**Homo sapiens SYNE4 (Nesprin-4)**

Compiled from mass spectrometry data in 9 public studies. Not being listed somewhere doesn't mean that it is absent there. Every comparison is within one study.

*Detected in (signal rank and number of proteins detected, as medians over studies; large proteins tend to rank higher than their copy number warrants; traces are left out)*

- blastocyst — #1100 of 5800 (1 study)
- MCF7 cells — #5000 of 8900 (1 study)

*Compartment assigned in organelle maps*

- nucleus — NCI-H2009 cells

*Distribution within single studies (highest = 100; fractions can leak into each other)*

- HCC1569 cells 100, HCC1954 cells 85, SK-BR-3 cells 82, HCC70 cells 79, down to BT-549 cells 39
- T47D cells 100, HCC1419 cells 92, BT-20 cells 57, MCF7 cells 56, down to CAL-51 cells 34
- HCC1599 cells 100, HCC1937 cells 61, MDA-MB-468 cells 61, HCC2157 cells 59, down to BT-549 cells 36

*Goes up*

- human HCT116 colorectal cancer cells | BRG1 knockout after 8 months vs early time point | 1.5x (n=2)
- human induced pluripotent stem cells differentiated into keratinocytes in culture | day 17 of differentiation vs day 0 | 1.7x (n=5)

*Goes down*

- human HCT-116 colon cancer cells | CB039 (24 h) vs DMSO | 2x (n=4)

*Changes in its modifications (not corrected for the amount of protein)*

- S331 phosphorylation (Q8N205): human OVCAR5 ovarian cancer cells | cisplatin for 24 h vs untreated, V5-CT45 cells | 1.7x lower (n=4)